## Heligmosomoides polygyrus bakeri infection versus naive in duodenum of mast cell ST2 conditional knockout mice

IL-33 acts through the receptor ST2, which mast cells express strongly. In these mice, Mcpt5-Cre removes floxed ST2 from mast cells, although the knockdown is incomplete. Duodenal tissue from these conditional knockouts was compared between uninfected animals and animals infected orally 14 days earlier with 200 larvae of the intestinal nematode Heligmosomoides polygyrus bakeri.

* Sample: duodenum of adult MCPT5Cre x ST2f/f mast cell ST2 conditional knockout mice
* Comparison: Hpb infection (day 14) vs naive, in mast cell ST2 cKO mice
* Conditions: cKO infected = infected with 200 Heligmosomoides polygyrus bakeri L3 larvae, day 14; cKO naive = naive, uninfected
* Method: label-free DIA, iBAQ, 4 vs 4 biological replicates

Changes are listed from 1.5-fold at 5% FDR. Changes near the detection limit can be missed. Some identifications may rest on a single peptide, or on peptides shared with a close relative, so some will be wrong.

Of 6625 proteins compared, 86 were higher and 113 lower in “cKO infected” than in “cKO naive”.

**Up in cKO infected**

| Gene | Accession | Protein | Fold | Same direction in |
| --- | --- | --- | --- | --- |
| Pla2g4c | Q64GA5 | Cytosolic phospholipase A2 gamma | 91-fold | 4/4 |
| Gsdmc2 | Q2KHK6 | Gasdermin-C2 | 75-fold | 4/4 |
| Serpinb5 | P70124 | Serpin B5 | 17-fold | 4/4 |
| Ang4 | Q3TMQ6 | Angiogenin-4 | 12-fold | 4/4 |
| Mptx1 | Q8R1M8 | Mucosal pentraxin | 9.4-fold | 4/4 |
| Il1rn | P25085 | Interleukin-1 receptor antagonist protein | 8.1-fold | 4/4 |
| P01660 | P01660 | Ig kappa chain V-III region PC 3741/TEPC 111 | 6.3-fold | 4/4 |
| Arg1 | Q61176 | Arginase-1 | 5.4-fold | 4/4 |
| Riox1 | Q9JJF3 | Ribosomal oxygenase 1 | 5-fold | 4/4 |
| Hmgcr | Q01237 | 3-hydroxy-3-methylglutaryl-coenzyme A reductase | 4.2-fold | 4/4 |
| Rflnb | Q5SVD0 | Refilin-B | 4.1-fold | 4/4 |
| Fdft1 | P53798 | Squalene synthase | 3.9-fold | 4/4 |
| Gch1 | Q05915 | GTP cyclohydrolase 1 | 3.6-fold | 4/4 |
| Rhof | Q8BYP3 | Rho-related GTP-binding protein RhoF | 3.6-fold | 4/4 |
| Fcgr2 | P08101 | Low affinity immunoglobulin gamma Fc region receptor II | 3.6-fold | 4/4 |
| Capg | P24452 | Macrophage-capping protein | 3.6-fold | 4/4 |
| Gpx2 | Q9JHC0 | Glutathione peroxidase 2 | 3.5-fold | 4/4 |
| Cyp51a1 | Q8K0C4 | Lanosterol 14-alpha demethylase | 3.5-fold | 4/4 |
| Lgals3 | P16110 | Galectin-3 | 3.4-fold | 4/4 |
| Akr1b8 | P45377 | Aldose reductase-related protein 2 | 3.2-fold | 4/4 |
| Ada | P03958 | Adenosine deaminase | 3.1-fold | 4/4 |
| Sqle | P52019 | Squalene monooxygenase | 3-fold | 4/4 |
| Sparc | P07214 | SPARC | 3-fold | 4/4 |
| Pmvk | Q9D1G2 | Phosphomevalonate kinase | 2.9-fold | 4/4 |
| Flrt3 | Q8BGT1 | Leucine-rich repeat transmembrane protein FLRT3 | 2.8-fold | 4/4 |
| Ripk3 | Q9QZL0 | Receptor-interacting serine/threonine-protein kinase 3 | 2.8-fold | 4/4 |
| Ccl9 | P51670 | C-C motif chemokine 9 | 2.8-fold | 4/4 |
| S100a6 | P14069 | Protein S100-A6 | 2.7-fold | 4/4 |
| Hmgcs1 | Q8JZK9 | Hydroxymethylglutaryl-CoA synthase, cytoplasmic | 2.7-fold | 4/4 |
| Wdr74 | Q8VCG3 | WD repeat-containing protein 74 | 2.6-fold | 4/4 |
| Egfr | Q01279 | Epidermal growth factor receptor | 2.6-fold | 4/4 |
| Mmp7 | Q10738 | Matrilysin | 2.5-fold | 4/4 |
| Fam83b | Q0VBM2 | Protein FAM83B | 2.5-fold | 4/4 |
| Apoa4 | P06728 | Apolipoprotein A-IV | 2.4-fold | 4/4 |
| Fgb | Q8K0E8 | Fibrinogen beta chain | 2.2-fold | 4/4 |
| Hsd17b7 | O88736 | 3-keto-steroid reductase/17-beta-hydroxysteroid dehydrogenase 7 | 2.2-fold | 4/4 |
| Krt8 | P11679 | Keratin, type II cytoskeletal 8 | 2.2-fold | 4/4 |
| Marcksl1 | P28667 | MARCKS-related protein | 2.1-fold | 4/4 |
| Fn1 | P11276 | Fibronectin | 2.1-fold | 4/4 |
| Htatip2 | Q9Z2G9 | Protein HTATIP2 | 2.1-fold | 4/4 |
| Fgg | Q8VCM7 | Fibrinogen gamma chain | 2.1-fold | 4/4 |
| Acsl3 | Q9CZW4 | Fatty acid CoA ligase Acsl3 | 2-fold | 4/4 |
| Ddah1 | Q9CWS0 | N(G),N(G)-dimethylarginine dimethylaminohydrolase 1 | 2-fold | 4/4 |
| Nob1 | Q8BW10 | RNA-binding protein NOB1 | 2-fold | 4/4 |
| Flnb | Q80X90 | Filamin-B | 2-fold | 4/4 |
| Pkp1 | P97350 | Plakophilin-1 | 2-fold | 4/4 |
| Aacs | Q9D2R0 | Acetoacetyl-CoA synthetase | 1.9-fold | 4/4 |
| Msmo1 | Q9CRA4 | Methylsterol monooxygenase 1 | 1.9-fold | 4/4 |
| Csrp2 | P97314 | Cysteine and glycine-rich protein 2 | 1.9-fold | 4/4 |
| S100a11 | P50543 | Protein S100-A11 | 1.9-fold | 4/4 |
| Plek2 | Q9WV52 | Pleckstrin-2 | 1.8-fold | 4/4 |
| Mvd | Q99JF5 | Diphosphomevalonate decarboxylase | 1.8-fold | 4/4 |
| Cdk1 | P11440 | Cyclin-dependent kinase 1 | 1.8-fold | 4/4 |
| Endod1 | Q8C522 | Endonuclease domain-containing 1 protein | 1.8-fold | 4/4 |
| Ldlr | P35951 | Low-density lipoprotein receptor | 1.8-fold | 4/4 |
| Anxa1 | P10107 | Annexin A1 | 1.8-fold | 4/4 |
| Rrm1 | P07742 | Ribonucleoside-diphosphate reductase large subunit | 1.8-fold | 4/4 |
| Tmsb4x | P20065 | Thymosin beta-4 | 1.8-fold | 4/4 |
| Iigp1 | Q9QZ85 | Interferon-inducible GTPase 1 | 1.8-fold | 4/4 |
| Lrrfip1 | Q3UZ39 | Leucine-rich repeat flightless-interacting protein 1 | 1.8-fold | 4/4 |
| Abhd17b | Q7M759 | Alpha/beta hydrolase domain-containing protein 17B | 1.7-fold | 4/4 |
| Lss | Q8BLN5 | Lanosterol synthase | 1.7-fold | 4/4 |
| Fdps | Q920E5 | Farnesyl pyrophosphate synthase | 1.7-fold | 4/4 |
| Capn5 | O08688 | Calpain-5 | 1.7-fold | 4/4 |
| Toe1 | Q9D2E2 | Target of EGR1 protein 1 | 1.7-fold | 4/4 |
| Dsg2 | O55111 | Desmoglein-2 | 1.7-fold | 4/4 |
| Fam83h | Q148V8 | Protein FAM83H | 1.7-fold | 4/4 |
| Idi1 | P58044 | Isopentenyl-diphosphate Delta-isomerase 1 | 1.7-fold | 4/4 |
| Smpd3 | Q9JJY3 | Sphingomyelin phosphodiesterase 3 | 1.6-fold | 4/4 |
| Lgmn | O89017 | Legumain | 1.6-fold | 4/4 |
| Lmcd1 | Q8VEE1 | LIM and cysteine-rich domains protein 1 | 1.6-fold | 4/4 |
| Colgalt1 | Q8K297 | Procollagen galactosyltransferase 1 | 1.5-fold | 4/4 |
| G6pdx | Q00612 | Glucose-6-phosphate 1-dehydrogenase X | 1.5-fold | 4/4 |
| Kpna2 | P52293 | Importin subunit alpha-1 | 1.5-fold | 4/4 |
| Nosip | Q9D6T0 | Nitric oxide synthase-interacting protein | 1.5-fold | 4/4 |

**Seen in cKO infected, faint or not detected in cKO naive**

| Gene | Accession | Protein name | Replicates detected |
| --- | --- | --- | --- |
| Retnla | Q9EP95 | Resistin-like alpha | 4/4 |
| Mgat4c | Q9D306 | Alpha-1,3-mannosyl-glycoprotein 4-beta-N-acetylglucosaminyltransferase C | 4/4 |
| Duoxa2 | Q9D311 | Dual oxidase maturation factor 2 | 4/4 |
| IGHE | P06336 | Immunoglobulin heavy constant epsilon | 4/4 |
| Camp | P51437 | Cathelicidin antimicrobial peptide | 4/4 |
| Hmox1 | P14901 | Heme oxygenase 1 | 4/4 |
| Anxa8 | O35640 | Annexin A8 | 4/4 |
| Mettl2 | Q8BMK1 | tRNA N(3)-cytidine methyltransferase METTL2 | 4/4 |
| Rasal1 | Q9Z268 | RasGAP-activating-like protein 1 | 4/4 |
| Ccdc102a | Q3TMW1 | Coiled-coil domain-containing protein 102A | 4/4 |
| Inava | Q7TN12 | Innate immunity activator protein | 4/4 |

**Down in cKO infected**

| Gene | Accession | Name | Fold | Same direction in |
| --- | --- | --- | --- | --- |
| Napepld | Q8BH82 | N-acyl-phosphatidylethanolamine-hydrolyzing phospholipase D | 25-fold | 4/4 |
| Defa29 | P17533 | Alpha-defensin 29 | 9.3-fold | 4/4 |
| Lct | F8VPT3 | F8Lactase | 6.7-fold | 4/4 |
| Csgalnact2 | Q8C1F4 | Chondroitin sulfate N-acetylgalactosaminyltransferase 2 | 6.5-fold | 2/2 |
| Prxl2a | Q9CYH2 | Peroxiredoxin-like 2A | 4-fold | 4/4 |
| Fbp1 | Q9QXD6 | Fructose-1,6-bisphosphatase 1 | 4-fold | 4/4 |
| Ptprn | Q60673 | Receptor-type tyrosine-protein phosphatase-like N | 3.9-fold | 4/4 |
| Fth1 | P09528 | Ferritin heavy chain | 3.8-fold | 4/4 |
| Plcl1 | Q3USB7 | Inactive phospholipase C-like protein 1 | 3.7-fold | 4/4 |
| Pipox | Q9D826 | Peroxisomal sarcosine oxidase | 3.6-fold | 4/4 |
| Oat | P29758 | Ornithine aminotransferase, mitochondrial | 3.5-fold | 4/4 |
| Crym | O54983 | Ketimine reductase mu-crystallin | 3.3-fold | 4/4 |
| Lhpp | Q9D7I5 | Phospholysine phosphohistidine inorganic pyrophosphate phosphatase | 3.2-fold | 4/4 |
| Neu3 | Q9JMH7 | Sialidase-3 | 3.1-fold | 4/4 |
| Ftl1 | P29391 | Ferritin light chain 1 | 3-fold | 4/4 |
| Ugt1a1 | Q63886 | UDP-glucuronosyltransferase 1A1 | 2.9-fold | 4/4 |
| Ces1f | Q91WU0 | Carboxylesterase 1F | 2.8-fold | 4/4 |
| Aspa | Q8R3P0 | Aspartoacylase | 2.8-fold | 4/4 |
| Sbspon | Q3UPR9 | Somatomedin-B and thrombospondin type-1 domain-containing protein | 2.8-fold | 4/4 |
| Adh1 | P00329 | Alcohol dehydrogenase 1 | 2.8-fold | 4/4 |
| Art3 | Q8R2G4 | Ecto-ADP-ribosyltransferase 3 | 2.8-fold | 4/4 |
| Pxmp2 | P42925 | Peroxisomal membrane protein 2 | 2.8-fold | 4/4 |
| Slc5a1 | Q8C3K6 | Sodium/glucose cotransporter 1 | 2.8-fold | 4/4 |
| Khk | P97328 | Ketohexokinase | 2.7-fold | 4/4 |
| Arg2 | O08691 | Arginase-2, mitochondrial | 2.7-fold | 4/4 |
| Negr1 | Q80Z24 | Neuronal growth regulator 1 | 2.7-fold | 2/2 |
| Slc2a2 | P14246 | Solute carrier family 2, facilitated glucose transporter member 2 | 2.5-fold | 4/4 |
| Iap | P24822 | Intestinal-type alkaline phosphatase | 2.5-fold | 4/4 |
| Cubn | Q9JLB4 | Cubilin | 2.5-fold | 4/4 |
| Otc | P11725 | Ornithine transcarbamylase, mitochondrial | 2.4-fold | 4/4 |
| Cntn1 | P12960 | Contactin-1 | 2.4-fold | 4/4 |
| Plscr4 | P58196 | Phospholipid scramblase 4 | 2.4-fold | 4/4 |
| Chpt1 | Q8C025 | Cholinephosphotransferase 1 | 2.3-fold | 4/4 |
| Glod5 | Q9D8I3 | Glyoxalase domain-containing protein 5 | 2.3-fold | 4/4 |
| Isoc2a | P85094 | Isochorismatase domain-containing protein 2A | 2.3-fold | 4/4 |
| Ephx1 | Q9D379 | Epoxide hydrolase 1 | 2.3-fold | 4/4 |
| Gstm3 | P19639 | Glutathione S-transferase Mu 3 | 2.2-fold | 4/4 |
| Ces1d | Q8VCT4 | Carboxylesterase 1D | 2.2-fold | 4/4 |
| Abcg5 | Q99PE8 | ATP-binding cassette sub-family G member 5 | 2.2-fold | 4/4 |
| Nat8f5 | Q9QXS8 | Probable N-acetyltransferase family 8 member 5 | 2.2-fold | 4/4 |
| Cyp4b1 | Q64462 | Cytochrome P450 4B1 | 2.2-fold | 4/4 |
| Itih3 | Q61704 | Inter-alpha-trypsin inhibitor heavy chain H3 | 2.2-fold | 4/4 |
| Mertk | Q60805 | Tyrosine-protein kinase Mer | 2.2-fold | 4/4 |
| Slc46a1 | Q6PEM8 | Proton-coupled folate transporter | 2.1-fold | 4/4 |
| Ankh | Q9JHZ2 | Mineralization regulator ANKH | 2.1-fold | 4/4 |
| Rgn | Q64374 | Regucalcin | 2.1-fold | 4/4 |
| Ces2a | Q8QZR3 | Pyrethroid hydrolase Ces2a | 2.1-fold | 4/4 |
| Tmem65 | Q4VAE3 | Transmembrane protein 65 | 2.1-fold | 4/4 |
| Cd59a | O55186 | CD59A glycoprotein | 2.1-fold | 4/4 |
| Bco2 | Q99NF1 | Carotenoid-cleaving dioxygenase, mitochondrial | 2.1-fold | 4/4 |
| Syngr3 | Q8R191 | Synaptogyrin-3 | 2.1-fold | 4/4 |
| Pbld2 | Q9CXN7 | Phenazine biosynthesis-like domain-containing protein 2 | 2-fold | 4/4 |
| Me2 | Q99KE1 | NAD-dependent malic enzyme, mitochondrial | 2-fold | 4/4 |
| Maob | Q8BW75 | Amine oxidase [flavin-containing] B | 2-fold | 4/4 |
| Map6 | Q7TSJ2 | Microtubule-associated protein 6 | 2-fold | 4/4 |
| Pepd | Q11136 | Xaa-Pro dipeptidase | 2-fold | 4/4 |
| Agmat | A2AS89 | Guanidino acid hydrolase, mitochondrial | 2-fold | 4/4 |
| Prph | P15331 | Peripherin | 1.9-fold | 4/4 |
| Gstm4 | Q8R5I6 | Glutathione S-transferase Mu 4 | 1.9-fold | 4/4 |
| Gpt | Q8QZR5 | Alanine aminotransferase 1 | 1.9-fold | 4/4 |
| Abat | P61922 | 4-aminobutyrate aminotransferase, mitochondrial | 1.9-fold | 4/4 |
| Plpp3 | Q99JY8 | Phospholipid phosphatase 3 | 1.9-fold | 4/4 |
| Aldh1a1 | P24549 | Aldehyde dehydrogenase 1A1 | 1.8-fold | 4/4 |
| Adamtsl5 | D3Z689 | D3ADAMTS-like 5 | 1.8-fold | 4/4 |
| Cadm3 | Q99N28 | Cell adhesion molecule 3 | 1.8-fold | 4/4 |
| Them6 | Q80ZW2 | Protein THEM6 | 1.8-fold | 4/4 |
| Slc25a15 | Q9WVD5 | Mitochondrial ornithine transporter 1 | 1.8-fold | 4/4 |
| Gbe1 | Q9D6Y9 | 1,4-alpha-glucan-branching enzyme | 1.8-fold | 4/4 |
| Fahd1 | Q8R0F8 | Oxaloacetate tautomerase FAHD1, mitochondrial | 1.8-fold | 4/4 |
| Mt-Cyb | P00158 | Cytochrome b | 1.8-fold | 4/4 |
| Ggt5 | Q9Z2A9 | Glutathione hydrolase 5 proenzyme | 1.8-fold | 4/4 |
| Abcc2 | Q8VI47 | ATP-binding cassette sub-family C member 2 | 1.8-fold | 4/4 |
| Fuom | Q8R2K1 | Fucose mutarotase | 1.8-fold | 4/4 |
| Xdh | Q00519 | Xanthine dehydrogenase/oxidase | 1.8-fold | 4/4 |
| Pon1 | P52430 | Serum paraoxonase/arylesterase 1 | 1.8-fold | 4/4 |
| Atp1b1 | P14094 | Sodium/potassium-transporting ATPase subunit beta-1 | 1.8-fold | 4/4 |
| Acot13 | Q9CQR4 | Acyl-coenzyme A thioesterase 13 | 1.8-fold | 4/4 |
| Syn2 | Q64332 | Synapsin-2 | 1.8-fold | 4/4 |
| Bche | Q03311 | Cholinesterase | 1.7-fold | 4/4 |
| Sgcb | P82349 | Beta-sarcoglycan | 1.7-fold | 4/4 |
| Mecp2 | Q9Z2D6 | Methyl-CpG-binding protein 2 | 1.7-fold | 4/4 |
| Xylb | Q3TNA1 | Xylulose kinase | 1.7-fold | 4/4 |
| Cda | P56389 | Cytidine deaminase | 1.7-fold | 4/4 |
| Hadh | Q61425 | Hydroxyacyl-coenzyme A dehydrogenase, mitochondrial | 1.7-fold | 4/4 |
| Acsl1 | P41216 | Long-chain-fatty-acid--CoA ligase 1 | 1.6-fold | 4/4 |
| Aldh1b1 | Q9CZS1 | Aldehyde dehydrogenase X, mitochondrial | 1.6-fold | 4/4 |
| Cd82 | P40237 | CD82 antigen | 1.6-fold | 4/4 |
| Gstt1 | Q64471 | Glutathione S-transferase theta-1 | 1.6-fold | 4/4 |
| Stum | Q0VBF8 | Protein stum homolog | 1.6-fold | 4/4 |
| Q91V76 | Q91V76 | Ester hydrolase C11orf54 homolog | 1.6-fold | 4/4 |
| Acy1 | Q99JW2 | Aminoacylase-1 | 1.6-fold | 4/4 |
| L2hgdh | Q91YP0 | L-2-hydroxyglutarate dehydrogenase, mitochondrial | 1.6-fold | 4/4 |
| Nqo2 | Q9JI75 | Ribosyldihydronicotinamide dehydrogenase [quinone] | 1.6-fold | 4/4 |
| Cpe | Q00493 | Carboxypeptidase E | 1.6-fold | 4/4 |
| Acad10 | Q8K370 | Acyl-CoA dehydrogenase family member 10 | 1.6-fold | 4/4 |
| Agpat3 | Q9D517 | 1-acyl-sn-glycerol-3-phosphate acyltransferase gamma | 1.6-fold | 4/4 |
| Cpox | P36552 | Oxygen-dependent coproporphyrinogen-III oxidase, mitochondrial | 1.6-fold | 4/4 |
| Ddc | O88533 | Aromatic-L-amino-acid decarboxylase | 1.6-fold | 4/4 |
| Nmnat3 | Q99JR6 | Nicotinamide/nicotinic acid mononucleotide adenylyltransferase 3 | 1.6-fold | 4/4 |
| Alad | P10518 | Delta-aminolevulinic acid dehydratase | 1.6-fold | 4/4 |
| Tmlhe | Q91ZE0 | Trimethyllysine dioxygenase, mitochondrial | 1.6-fold | 4/4 |
| Pdk2 | Q9JK42 | [Pyruvate dehydrogenase (acetyl-transferring)] kinase isozyme 2, mitochondrial | 1.6-fold | 4/4 |
| Sdhb | Q9CQA3 | Succinate dehydrogenase [ubiquinone] iron-sulfur subunit, mitochondrial | 1.6-fold | 4/4 |
| Clic6 | Q8BHB9 | Chloride intracellular channel protein 6 | 1.6-fold | 4/4 |
| Acadm | P45952 | Medium-chain specific acyl-CoA dehydrogenase, mitochondrial | 1.5-fold | 4/4 |
| Mdh1 | P14152 | Malate dehydrogenase, cytoplasmic | 1.5-fold | 4/4 |
| Pm20d1 | Q8C165 | N-fatty-acyl-amino acid synthase/hydrolase PM20D1 | 1.5-fold | 4/4 |
| Dhdh | Q9DBB8 | Trans-1,2-dihydrobenzene-1,2-diol dehydrogenase | 1.5-fold | 4/4 |
| Insr | P15208 | Insulin receptor | 1.5-fold | 4/4 |
| Ano6 | Q6P9J9 | Anoctamin-6 | 1.5-fold | 4/4 |
| Ndufa11 | Q9D8B4 | NADH dehydrogenase [ubiquinone] 1 alpha subcomplex subunit 11 | 1.5-fold | 4/4 |
| Ifi30 | Q9ESY9 | Gamma-interferon-inducible lysosomal thiol reductase | 1.5-fold | 4/4 |
| Nit2 | Q9JHW2 | Omega-amidase NIT2 | 1.5-fold | 4/4 |

Infection raises gasdermin C2, cytosolic phospholipase A2 gamma, serpin B5, angiogenin-4, mucosal pentraxin and arginase-1. Resistin-like alpha and the IgE heavy chain were not detected in naive tissue. Several cholesterol biosynthesis enzymes also increase (HMG-CoA synthase and reductase, phosphomevalonate kinase, squalene synthase, squalene monooxygenase and lanosterol demethylase), while absorptive enterocyte proteins such as lactase, SGLT1, GLUT2 and cubilin decrease, pointing to remodelling of the epithelium.